**Os01g0897800 protein (Os01g0897800), Oryza sativa**

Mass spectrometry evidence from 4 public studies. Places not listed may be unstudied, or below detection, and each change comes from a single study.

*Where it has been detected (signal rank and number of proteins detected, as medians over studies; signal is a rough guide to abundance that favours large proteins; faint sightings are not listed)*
- shoot — no. 400 of 4300 (1 study)
- shoot (Oryza sativa with Rhizoctonia solani) — no. 570 of 4300 (1 study)
- leaf — no. 4200 of 7500 (3 studies, 3000 to 4700)

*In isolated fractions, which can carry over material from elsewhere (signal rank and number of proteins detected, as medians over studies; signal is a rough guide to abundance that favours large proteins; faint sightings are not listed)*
- shoot, extracellular vesicles — no. 980 of 3900 (1 study)